== npm1, Nucleophosmin in Xenopus laevis ==

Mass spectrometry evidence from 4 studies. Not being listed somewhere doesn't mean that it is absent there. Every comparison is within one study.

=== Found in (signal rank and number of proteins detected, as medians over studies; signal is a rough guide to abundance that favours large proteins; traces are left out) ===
* oocytes [no. 1600 of 5100 (1 study)]

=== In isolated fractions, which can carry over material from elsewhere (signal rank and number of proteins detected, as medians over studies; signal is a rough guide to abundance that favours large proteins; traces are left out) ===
* egg extract, sucrose gradient fraction [no. 410 of 2000 (1 study)]
* egg extract, chromatin [no. 320 of 1100 (2 studies, 310 to 330)]

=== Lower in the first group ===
* chromatin-bound proteins from sperm chromatin incubated in Xenopus laevis egg extract | Polk depletion vs mock depletion, on UV-C treated sperm chromatin | 2.1× (n=4)